# MRO11.11, At5g23850 in Arabidopsis thaliana

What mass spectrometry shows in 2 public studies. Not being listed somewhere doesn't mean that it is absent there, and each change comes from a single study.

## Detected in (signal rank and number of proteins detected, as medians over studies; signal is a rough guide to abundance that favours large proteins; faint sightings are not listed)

  seed [#3200 of 7800 (1 study)]

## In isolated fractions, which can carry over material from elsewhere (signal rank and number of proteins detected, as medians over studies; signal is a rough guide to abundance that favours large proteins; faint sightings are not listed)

  seed, monosomes [#1500 of 6300 (1 study)]

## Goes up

  Cvi-0 vs Col-0, imbibed seeds, monosomal fraction [seeds of Arabidopsis thaliana accession Cvi-0 vs seeds of Arabidopsis thaliana accession Col-0]: 5.7× (n=3)
  Cvi-0 vs Col-0, imbibed seeds, polysomal fraction [seeds of Arabidopsis thaliana accession Cvi-0 vs seeds of Arabidopsis thaliana accession Col-0]: 6.7× (n=3)

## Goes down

  imbibed (48 h) vs after-ripened seeds, monosomal fraction [seeds of Arabidopsis thaliana accession Col-0]: 16× (n=3)
  imbibed (48 h) vs freshly harvested seeds, polysomal fraction [seeds of Arabidopsis thaliana accession Col-0]: 7× (n=3)
  imbibed (48 h) vs after-ripened seeds, monosomal fraction [seeds of Arabidopsis thaliana accession Cvi-0]: 4× (n=3)